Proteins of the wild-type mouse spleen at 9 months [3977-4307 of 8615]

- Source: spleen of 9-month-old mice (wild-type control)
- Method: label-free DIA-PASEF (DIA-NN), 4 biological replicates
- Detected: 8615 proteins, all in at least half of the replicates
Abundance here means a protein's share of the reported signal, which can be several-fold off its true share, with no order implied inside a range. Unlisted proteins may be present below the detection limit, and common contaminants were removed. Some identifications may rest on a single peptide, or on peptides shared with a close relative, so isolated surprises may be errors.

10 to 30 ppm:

| Gene | Protein id | Protein |
| --- | --- | --- |
| Abhd10 | Q6PE15 | Palmitoyl-protein thioesterase ABHD10, mitochondrial |
| Acot1 | O55137 | Acyl-coenzyme A thioesterase 1 |
| Acot11 | Q8VHQ9 | Acyl-coenzyme A thioesterase 11 |
| Adar | Q99MU3 | Double-stranded RNA-specific adenosine deaminase |
| Adgre1 | Q61549 | Adhesion G protein-coupled receptor E1 |
| Akap10 | O88845 | A-kinase anchor protein 10, mitochondrial |
| Ankle2 | Q6P1H6 | Ankyrin repeat and LEM domain-containing protein 2 |
| Ap1s1 | P61967 | AP-1 complex subunit sigma-1A |
| Arfgap3 | Q9D8S3 | ADP-ribosylation factor GTPase-activating protein 3 |
| Arhgap6 | O54834 | Rho GTPase-activating protein 6 |
| Arid2 | E9Q7E2 | AT-rich interactive domain-containing protein 2 |
| Armc10 | Q9D0L7 | Armadillo repeat-containing protein 10 |
| Art4 | Q9CRA0 | Ecto-ADP-ribosyltransferase 4 |
| Aup1 | P70295 | Lipid droplet-regulating VLDL assembly factor AUP1 |
| B4galt1 | P15535 | Beta-1,4-galactosyltransferase 1 |
| Baat | Q91X34 | Bile acid-CoA:amino acid N-acyltransferase |
| Bbox1 | Q924Y0 | Gamma-butyrobetaine dioxygenase |
| Becn1 | O88597 | Beclin-1 |
| Bms1 | Q6PGF5 | BMS1 homolog, ribosome assembly protein (Yeast) |
| Brd2 | Q7JJ13 | Bromodomain-containing protein 2 |
| Brox | Q8K2Q7 | BRO1 domain-containing protein BROX |
| Cadm4 | Q8R464 | Cell adhesion molecule 4 |
| Cap2 | Q9CYT6 | Adenylyl cyclase-associated protein 2 |
| Cask | O70589 | Peripheral plasma membrane protein CASK |
| Casp7 | P97864 | Caspase-7 |
| Cbs | Q91WT9 | Cystathionine beta-synthase |
| Ccdc43 | Q9CR29 | Coiled-coil domain-containing protein 43 |
| Ccdc86 | Q9JJ89 | Coiled-coil domain-containing protein 86 |
| Ccny | Q8BGU5 | Cyclin-Y |
| Cd163 | Q2VLH6 | Scavenger receptor cysteine-rich type 1 protein M130 |
| Cd300a | Q6SJQ0 | CMRF35-like molecule 8 |
| Cd93 | O89103 | Complement component C1q receptor |
| Cdkn2aipnl | Q9D211 | CDKN2AIP N-terminal-like protein |
| Cdkn2c | Q60772 | Cyclin-dependent kinase 4 inhibitor C |
| Ces3b | Q8VCU1 | Carboxylesterase 3B |
| Cfhr4 | B2RUG5 | EG214403 protein |
| Cfl2 | P45591 | Cofilin-2 |
| Cgn | P59242 | Cingulin |
| Chchd4 | Q8VEA4 | Mitochondrial intermembrane space import and assembly protein 40 |
| Chd2 | E9PZM4 | Chromodomain-helicase-DNA-binding protein 2 |
| Chid1 | Q922Q9 | Chitinase domain-containing protein 1 |
| Chmp3 | Q9CQ10 | Charged multivesicular body protein 3 |
| Clec2d | Q91V08 | C-type lectin domain family 2 member D |
| Clec6a | Q9JKF4 | C-type lectin domain family 6 member A |
| Cnot10 | Q8BH15 | CCR4-NOT transcription complex subunit 10 |
| Cog1 | Q9Z160 | Conserved oligomeric Golgi complex subunit 1 |
| Col4a1 | P02463 | Collagen alpha-1(IV) chain |
| Commd5 | Q8R395 | COMM domain-containing protein 5 |
| Commd8 | Q9CZG3 | COMM domain-containing protein 8 |
| Ctbp2 | P56546 | C-terminal-binding protein 2 |
| Ctsl | P06797 | Procathepsin L |
| Cux1 | P70403 | Protein CASP |
| Cyld | Q80TQ2 | Ubiquitin carboxyl-terminal hydrolase CYLD |
| Cyp27a1 | Q9DBG1 | Sterol 26-hydroxylase, mitochondrial |
| Cyp2c37 | P56654 | Cytochrome P450 2C37 |
| Daglb | Q91WC9 | Diacylglycerol lipase-beta |
| Ddx3y | Q62095 | ATP-dependent RNA helicase DDX3Y |
| Dennd1c | Q8CFK6 | DENN domain-containing protein 1C |
| Dhtkd1 | A2ATU0 | 2-oxoadipate dehydrogenase complex component E1 |
| Dhx37 | Q6NZL1 | DEAH (Asp-Glu-Ala-His) box polypeptide 37 |
| Dhx58 | Q99J87 | ATP-dependent RNA helicase DHX58 |
| Dnajb2 | Q9QYI5 | DnaJ homolog subfamily B member 2 |
| Dnajc1 | Q61712 | DnaJ homolog subfamily C member 1 |
| Dop1b | Q3UHQ6 | Protein DOP1B |
| Dpm3 | Q9D1Q4 | Dolichol-phosphate mannosyltransferase subunit 3 |
| Dpp8 | Q80YA7 | Dipeptidyl peptidase 8 |
| Dsg2 | O55111 | Desmoglein-2 |
| Ear2 | P97425 | Eosinophil cationic protein 2 |
| Ears2 | Q9CXJ1 | Nondiscriminating glutamyl-tRNA synthetase EARS2, mitochondrial |
| Ece1 | Q4PZA2 | Endothelin-converting enzyme 1 |
| Ecsit | Q9QZH6 | Evolutionarily conserved signaling intermediate in Toll pathway, mitochondrial |
| Egln1 | Q91YE3 | Egl nine homolog 1 |
| Elf1 | Q60775 | ETS-related transcription factor Elf-1 |
| Emc7 | Q9EP72 | Endoplasmic reticulum membrane protein complex subunit 7 |
| Emg1 | O35130 | Ribosomal RNA small subunit methyltransferase NEP1 |
| Erlec1 | Q8VEH8 | Endoplasmic reticulum lectin 1 |
| Esf1 | Q3V1V3 | ESF1 homolog |
| Exosc6 | Q8BTW3 | Exosome complex component MTR3 |
| Faf1 | P54731 | FAS-associated factor 1 |
| Fahd1 | Q8R0F8 | Oxaloacetate tautomerase FAHD1, mitochondrial |
| Fam136a | Q9CR98 | Protein FAM136A |
| Fam98c | E9PYD1 | Family with sequence similarity 98, member C |
| Fbxo3 | Q9DC63 | F-box only protein 3 |
| Fbxo4 | Q8CHQ0 | F-box only protein 4 |
| Fcn1 | O70165 | Ficolin-1 |
| Ftsj3 | Q9DBE9 | pre-rRNA 2'-O-ribose RNA methyltransferase FTSJ3 |
| Fxr2 | Q9WVR4 | RNA-binding protein FXR2 |
| Gadd45gip1 | Q9CR59 | Large ribosomal subunit protein mL64 |
| Gba2 | Q69ZF3 | Non-lysosomal glucosylceramidase |
| Gbp6 | A0A0G2JDV3 | Guanylate-binding protein 6 |
| Get4 | Q9D1H7 | Golgi to ER traffic protein 4 homolog |
| Ggps1 | Q9WTN0 | Geranylgeranyl pyrophosphate synthase |
| Ggt5 | Q9Z2A9 | Glutathione hydrolase 5 proenzyme |
| Gm2663 | F6R7E8 | Predicted gene 2663 |
| Gtf3c4 | Q8BMQ2 | General transcription factor 3C polypeptide 4 |
| Gzma | P11032 | Granzyme A |
| Hdac2 | P70288 | Histone deacetylase 2 |
| Hgsnat | Q3UDW8 | Heparan-alpha-glucosaminide N-acetyltransferase |
| Hmg20a | Q9DC33 | High mobility group protein 20A |
| Hoga1 | Q9DCU9 | 4-hydroxy-2-oxoglutarate aldolase, mitochondrial |
| Hsbp1 | Q9CQZ1 | Heat shock factor-binding protein 1 |
| Hsc70t | Q91ZU4 | Heat shock protein Hsc70t |
| Ighv1-42 | A0A075B5V6 | Immunoglobulin heavy variable V1-42 |
| Igkv3-4 | A0A140T8Q4 | Immunoglobulin kappa variable 3-4 |
| Il18 | P70380 | Interleukin-18 |
| Il2rb | P16297 | Interleukin-2 receptor subunit beta |
| Impa2 | Q91UZ5 | Inositol monophosphatase 2 |
| IntS13 | Q8QZV7 | Integrator complex subunit 13 |
| Ints6 | Q6PCM2 | Integrator complex subunit 6 |
| Ipo8 | Q7TMY7 | Importin-8 |
| Irf2bp1 | Q8R3Y8 | Interferon regulatory factor 2-binding protein 1 |
| Iscu | Q9D7P6 | Iron-sulfur cluster assembly enzyme ISCU |
| Isoc2a | P85094 | Isochorismatase domain-containing protein 2A |
| Itih3 | Q61704 | Inter-alpha-trypsin inhibitor heavy chain H3 |
| Ivns1abp | Q920Q8 | Influenza virus NS1A-binding protein homolog |
| Kalrn | A2CG49 | Kalirin |
| Kif4 | P33174 | Chromosome-associated kinesin KIF4 |
| Klkb1 | P26262 | Plasma kallikrein |
| Lage3 | Q9CR70 | EKC/KEOPS complex subunit Lage3 |
| Ldah | Q8BVA5 | Lipid droplet-associated hydrolase |
| Leo1 | Q5XJE5 | RNA polymerase-associated protein LEO1 |
| Letmd1 | Q924L1 | LETM1 domain-containing protein 1 |
| Lmf2 | Q8C3X8 | Lipase maturation factor 2 |
| Lrrc20 | Q8CI70 | Leucine-rich repeat-containing protein 20 |
| Lrrc57 | Q9D1G5 | Leucine-rich repeat-containing protein 57 |
| Lss | Q8BLN5 | Lanosterol synthase |
| Ltbp2 | O08999 | Latent-transforming growth factor beta-binding protein 2 |
| Ly9 | Q01965 | T-lymphocyte surface antigen Ly-9 |
| Mad1l1 | Q9WTX8 | Mitotic spindle assembly checkpoint protein MAD1 |
| Map1a | Q9QYR6 | Microtubule-associated protein 1A |
| Map3k20 | Q9ESL4 | Mitogen-activated protein kinase kinase kinase 20 |
| Masp2 | Q91WP0 | Mannan-binding lectin serine protease 2 |
| Mbl2 | P41317 | Mannose-binding protein C |
| Mcam | Q8R2Y2 | Cell surface glycoprotein MUC18 |
| Mef2d | Q63943 | Myocyte-specific enhancer factor 2D |
| Mfn2 | Q80U63 | Mitofusin-2 |
| Mfsd10 | Q9D2V8 | Major facilitator superfamily domain-containing protein 10 |
| Mgat2 | Q921V5 | Alpha-1,6-mannosyl-glycoprotein 2-beta-N-acetylglucosaminyltransferase |
| Mkrn2 | Q9ERV1 | E3 ubiquitin-protein ligase makorin-2 |
| Mlkl | Q9D2Y4 | Mixed lineage kinase domain-like protein |
| Mmaa | Q8C7H1 | Methylmalonic aciduria type A homolog, mitochondrial |
| Mme | Q61391 | Neprilysin |
| Mocs1 | Q5RKZ7 | Molybdenum cofactor biosynthesis protein 1 |
| Mpc2 | Q9D023 | Mitochondrial pyruvate carrier 2 |
| Mpig6b | D7PDD4 | Megakaryocyte and platelet inhibitory receptor G6b |
| Mrpl15 | Q9CPR5 | Large ribosomal subunit protein uL15m |
| Mrpl19 | Q9D338 | Large ribosomal subunit protein bL19m |
| Mrpl28 | Q9D1B9 | Large ribosomal subunit protein bL28m |
| Mrpl3 | Q99N95 | Large ribosomal subunit protein uL3m |
| Mrpl44 | Q9CY73 | Large ribosomal subunit protein mL44 |
| Mrpl58 | Q8R035 | Large ribosomal subunit protein mL62 |
| Mrps18b | Q99N84 | Small ribosomal subunit protein mS40 |
| Mrps30 | Q9D0G0 | Large ribosomal subunit protein mL65 |
| Mta1 | Q8K4B0 | Metastasis-associated protein MTA1 |
| Mtmr10 | Q7TPM9 | Myotubularin-related protein 10 |
| Mtmr12 | Q80TA6 | Myotubularin-related protein 12 |
| Mtmr6 | Q8VE11 | Phosphatidylinositol-3,5-bisphosphate 3-phosphatase MTMR6 |
| Mtmr9 | Q9Z2D0 | Myotubularin-related protein 9 |
| Myo18b | E9PV66 | Myosin XVIIIb |
| Nadk | P58058 | NAD kinase |
| Nars2 | Q8BGV0 | Asparaginyl-tRNA synthetase |
| Ndufa6 | Q9CQZ5 | NADH dehydrogenase [ubiquinone] 1 alpha subcomplex subunit 6 |
| Ndufaf4 | Q9D1H6 | NADH dehydrogenase [ubiquinone] 1 alpha subcomplex assembly factor 4 |
| Ndufb11 | O09111 | NADH dehydrogenase [ubiquinone] 1 beta subcomplex subunit 11, mitochondrial |
| Ndufb3 | Q9CQZ6 | NADH dehydrogenase [ubiquinone] 1 beta subcomplex subunit 3 |
| Necap1 | Q9CR95 | Adaptin ear-binding coat-associated protein 1 |
| Nedd4l | Q8CFI0 | E3 ubiquitin-protein ligase NEDD4-like |
| Nelfa | Q8BG30 | Negative elongation factor A |
| Nfib | P97863 | Nuclear factor 1 B-type |
| Nifk | Q91VE6 | MKI67 FHA domain-interacting nucleolar phosphoprotein |
| Nmnat3 | Q99JR6 | Nicotinamide/nicotinic acid mononucleotide adenylyltransferase 3 |
| Nol8 | Q3UHX0 | Nucleolar protein 8 |
| Nop14 | Q8R3N1 | Nucleolar protein 14 |
| Npas2 | P97460 | Neuronal PAS domain-containing protein 2 |
| Nrf1 | Q9WU00 | Nuclear respiratory factor 1 |
| Nt5dc1 | Q8C5P5 | 5'-nucleotidase domain-containing protein 1 |
| Nudt19 | P11930 | Acyl-coenzyme A diphosphatase NUDT19 |
| Nudt7 | Q99P30 | Peroxisomal coenzyme A diphosphatase NUDT7 |
| Nudt8 | Q9CR24 | Mitochondrial coenzyme A diphosphatase NUDT8 |
| Nup37 | Q9CWU9 | Nucleoporin Nup37 |
| Nup43 | P59235 | Nucleoporin Nup43 |
| Ocrl | Q6NVF0 | Inositol polyphosphate 5-phosphatase OCRL |
| Orm1 | Q60590 | Alpha-1-acid glycoprotein 1 |
| Osbpl9 | A2A8Z1 | Oxysterol-binding protein-related protein 9 |
| OTTMUSWSBG00059281 | A0A1G5SJV1 | Immunity related GTPase, B5-B3 tandem, isoform 1 |
| Otulinl | Q3TVP5 | Inactive ubiquitin thioesterase OTULINL |
| Padi2 | Q08642 | Protein-arginine deiminase type-2 |
| Paxbp1 | P58501 | PAX3- and PAX7-binding protein 1 |
| Pbxip1 | Q3TVI8 | Pre-B-cell leukemia transcription factor-interacting protein 1 |
| Pcdh1 | F7BJK1 | Protocadherin 1 |
| Pck1 | Q9Z2V4 | Phosphoenolpyruvate carboxykinase, cytosolic [GTP] |
| Pde6d | O55057 | Retinal rod rhodopsin-sensitive cGMP 3',5'-cyclic phosphodiesterase subunit delta |
| Pdgfrb | P05622 | Platelet-derived growth factor receptor beta |
| Pex11b | Q9Z210 | Peroxisomal membrane protein 11B |
| Pfdn4 | E9Q6U4 | Prefoldin subunit 4 |
| Pgm2l1 | Q8CAA7 | Glucose 1,6-bisphosphate synthase |
| Phf2 | Q9WTU0 | Lysine-specific demethylase PHF2 |
| Phip | Q8VDD9 | PH-interacting protein |
| Phldb1 | Q6PDH0 | Pleckstrin homology-like domain family B member 1 |
| Phykpl | Q8R1K4 | 5-phosphohydroxy-L-lysine phospho-lyase |
| Pik3c3 | Q6PF93 | Phosphatidylinositol 3-kinase catalytic subunit type 3 |
| Pikfyve | Q9Z1T6 | 1-phosphatidylinositol 3-phosphate 5-kinase |
| Pip4k2b | Q80XI4 | Phosphatidylinositol 5-phosphate 4-kinase type-2 beta |
| Plekhf2 | Q91WB4 | Pleckstrin homology domain-containing family F member 2 |
| Plin2 | P43883 | Perilipin-2 |
| Plod1 | Q9R0E2 | Procollagen-lysine,2-oxoglutarate 5-dioxygenase 1 |
| Pnpla8 | Q8K1N1 | Calcium-independent phospholipase A2-gamma |
| Pofut2 | Q8VHI3 | GDP-fucose protein O-fucosyltransferase 2 |
| Poglut3 | G5E897 | Protein O-glucosyltransferase 3 |
| Pold2 | O35654 | DNA polymerase delta subunit 2 |
| Polr1a | O35134 | DNA-directed RNA polymerase I subunit RPA1 |
| Pom121 | Q8K3Z9 | Nuclear envelope pore membrane protein POM 121 |
| Postn | Q62009 | Periostin |
| Ppef2 | O35385 | Serine/threonine-protein phosphatase with EF-hands 2 |
| Ppig | A2AR02 | Peptidyl-prolyl cis-trans isomerase G |
| Ppil2 | Q9D787 | RING-type E3 ubiquitin-protein ligase PPIL2 |
| Prkar2b | P31324 | cAMP-dependent protein kinase type II-beta regulatory subunit |
| Prkg1 | P0C605 | cGMP-dependent protein kinase 1 |
| Psd4 | Q8BLR5 | PH and SEC7 domain-containing protein 4 |
| Psmg2 | Q9EST4 | Proteasome assembly chaperone 2 |
| Ptpn2 | Q06180 | Tyrosine-protein phosphatase non-receptor type 2 |
| Ptrhd1 | D3Z4S3 | Putative peptidyl-tRNA hydrolase PTRHD1 |
| Pwp2 | Q8BU03 | Periodic tryptophan protein 2 homolog |
| Qrich1 | Q3UA37 | Transcriptional regulator QRICH1 |
| Rab12 | P35283 | Ras-related protein Rab-12 |
| Rab44 | Q8CB87 | Ras-related protein Rab-44 |
| Rbbp5 | Q8BX09 | Retinoblastoma-binding protein 5 |
| Rbm22 | Q8BHS3 | Pre-mRNA-splicing factor RBM22 |
| Rbm7 | Q9CQT2 | RNA-binding protein 7 |
| Reps1 | O54916 | RalBP1-associated Eps domain-containing protein 1 |
| Ring1 | O35730 | E3 ubiquitin-protein ligase RING1 |
| Rpl22l1 | Q9D7S7 | Ribosomal protein eL22-like 1 |
| Rptor | Q8K4Q0 | Regulatory-associated protein of mTOR |
| Rrp1b | Q91YK2 | Ribosomal RNA processing protein 1 homolog B |
| Scamp1 | Q8K021 | Secretory carrier-associated membrane protein 1 |
| Scamp4 | Q9JKV5 | Secretory carrier-associated membrane protein 4 |
| Sco1 | Q5SUC9 | Protein SCO1 homolog, mitochondrial |
| Scrn1 | Q9CZC8 | Secernin-1 |
| Scyl1 | Q9EQC5 | N-terminal kinase-like protein |
| Sdr39u1 | Q5M8N4 | Epimerase family protein SDR39U1 |
| Selenop | P70274 | Selenoprotein P |
| Senp7 | Q8BUH8 | Sentrin-specific protease 7 |
| Serf2 | P84102 | Small EDRK-rich factor 2 |
| Serhl | Q9EPB5 | Serine hydrolase-like protein |
| Setd7 | Q8VHL1 | Histone-lysine N-methyltransferase SETD7 |
| Sf3b4 | Q8QZY9 | Splicing factor 3B subunit 4 |
| Sfswap | Q3USH5 | Splicing factor, suppressor of white-apricot homolog |
| Shpk | Q9D5J6 | Sedoheptulokinase |
| Siae | P70665 | Sialate O-acetylesterase |
| Sigmar1 | O55242 | Sigma non-opioid intracellular receptor 1 |
| Sirt7 | Q8BKJ9 | NAD-dependent protein deacetylase sirtuin-7 |
| Skt | A2AQ25 | Sickle tail protein |
| Slamf1 | Q9QUM4 | Signaling lymphocytic activation molecule |
| Slc1a5 | P51912 | Neutral amino acid transporter B(0) |
| Slc25a15 | Q9WVD5 | Mitochondrial ornithine transporter 1 |
| Slc27a1 | Q60714 | Long-chain fatty acid transport protein 1 |
| Slc2a1 | P17809 | Solute carrier family 2, facilitated glucose transporter member 1 |
| Slc4a3 | P16283 | Anion exchange protein 3 |
| Slc66a3 | Q8C6U2 | Solute carrier family 66 member 3 |
| Smarcb1 | Q9Z0H3 | SWI/SNF-related matrix-associated actin-dependent regulator of chromatin subfamily B member 1 |
| Smtn | Q921U8 | Smoothelin |
| Smyd5 | Q3TYX3 | Protein-lysine N-trimethyltransferase SMYD5 |
| Snapin | Q9Z266 | SNARE-associated protein Snapin |
| Sod3 | O09164 | Extracellular superoxide dismutase [Cu-Zn] |
| Sort1 | Q6PHU5 | Sortilin |
| Sra1 | Q80VJ2 | Steroid receptor RNA activator 1 |
| Stab1 | Q8R4Y4 | Stabilin-1 |
| Stat5a | P42230 | Signal transducer and activator of transcription 5A |
| Steap3 | Q8CI59 | Metalloreductase STEAP3 |
| Stk17b | Q8BG48 | Serine/threonine-protein kinase 17B |
| Strip1 | Q8C079 | Striatin-interacting protein 1 |
| Stx6 | Q9JKK1 | Syntaxin-6 |
| Stxbp5 | Q8K400 | Syntaxin-binding protein 5 |
| Sult1a1 | P52840 | Sulfotransferase 1A1 |
| Swi5 | Q8K3D3 | DNA repair protein SWI5 homolog |
| Syne2 | Q6ZWQ0 | Nesprin-2 |
| Taf4 | A0A2I3BPN6 | TATA-box binding protein associated factor 4 |
| Taf9b | Q6NZA9 | Transcription initiation factor TFIID subunit 9B |
| Tank | P70347 | TRAF family member-associated NF-kappa-B activator |
| Tbc1d10b | Q8BHL3 | TBC1 domain family member 10B |
| Tbc1d4 | Q8BYJ6 | TBC1 domain family member 4 |
| Tbc1d8b | A3KGB4 | TBC1 domain family member 8B |
| Tcf7 | Q00417 | Transcription factor 7 |
| Tex264 | E9Q137 | Testis-expressed protein 264 homolog |
| Tfeb | Q9R210 | Transcription factor EB |
| Timm21 | Q8CCM6 | Mitochondrial import inner membrane translocase subunit Tim21 |
| Tlr9 | Q9EQU3 | Toll-like receptor 9 |
| Tmem135 | Q9CYV5 | Transmembrane protein 135 |
| Tmod1 | P49813 | Tropomodulin-1 |
| Tmt1b | Q9DD20 | Thiol S-methyltransferase TMT1B |
| Tmx2 | Q9D710 | Thioredoxin-related transmembrane protein 2 |
| Tnfaip8l1 | Q8K288 | Tumor necrosis factor alpha-induced protein 8-like protein 1 |
| Tnrc6b | Q8BKI2 | Trinucleotide repeat-containing gene 6B protein |
| Tomm22 | Q9CPQ3 | Mitochondrial import receptor subunit TOM22 homolog |
| Top3b | Q9Z321 | DNA topoisomerase 3-beta-1 |
| Tpk1 | Q9R0M5 | Thiamine pyrophosphokinase 1 |
| Trappc5 | Q9CQA1 | Trafficking protein particle complex subunit 5 |
| Trappc6b | Q9D289 | Trafficking protein particle complex subunit 6B |
| Trappc9 | Q3U0M1 | Trafficking protein particle complex subunit 9 |
| Triap1 | Q9D8Z2 | TP53-regulated inhibitor of apoptosis 1 |
| Trim33 | Q99PP7 | E3 ubiquitin-protein ligase TRIM33 |
| Trim56 | Q80VI1 | E3 ubiquitin-protein ligase TRIM56 |
| Triobp | Q99KW3 | TRIO and F-actin-binding protein |
| Trmt10c | Q3UFY8 | tRNA methyltransferase 10 homolog C |
| Trmu | Q9DAT5 | Mitochondrial tRNA-specific 2-thiouridylase 1 |
| Tspo | P50637 | Translocator protein |
| Tsr2 | Q8C8T8 | Pre-rRNA-processing protein TSR2 homolog |
| Ttc1 | Q91Z38 | Tetratricopeptide repeat protein 1 |
| Tubgcp3 | P58854 | Gamma-tubulin complex component 3 |
| Txn2 | P97493 | Thioredoxin, mitochondrial |
| Ubr7 | Q8BU04 | Putative E3 ubiquitin-protein ligase UBR7 |
| Vezf1 | Q5SXC4 | Vascular endothelial zinc finger 1 |
| Vma21 | Q78T54 | Vacuolar ATPase assembly integral membrane protein Vma21 |
| Vps28 | Q9D1C8 | Vacuolar protein sorting-associated protein 28 homolog |
| Wdr13 | Q91V09 | WD repeat-containing protein 13 |
| Wdr26 | Q8C6G8 | WD repeat-containing protein 26 |
| Wdr3 | Q8BHB4 | WD repeat-containing protein 3 |
| Wdr48 | Q8BH57 | WD repeat-containing protein 48 |
| Wdr73 | Q9CWR1 | Integrator complex assembly factor WDR73 |
| Wdr74 | Q8VCG3 | WD repeat-containing protein 74 |
| Wdr77 | Q99J09 | Methylosome protein WDR77 |
| Xpo4 | Q9ESJ0 | Exportin-4 |
| Xpot | Q9CRT8 | Exportin-T |
| Xylb | Q3TNA1 | Xylulose kinase |
| Yap1 | P46938 | Transcriptional coactivator YAP1 |
| Zbtb7a | O88939 | Zinc finger and BTB domain-containing protein 7A |
| Zc3h13 | E9Q784 | Zinc finger CCCH domain-containing protein 13 |
| Znf148 | Q61624 | Zinc finger protein 148 |
| Znf512 | Q69Z99 | Zinc finger protein 512 |
| Znf830 | Q8R1N0 | Zinc finger protein 830 |
| Zw10 | O54692 | Centromere/kinetochore protein zw10 homolog |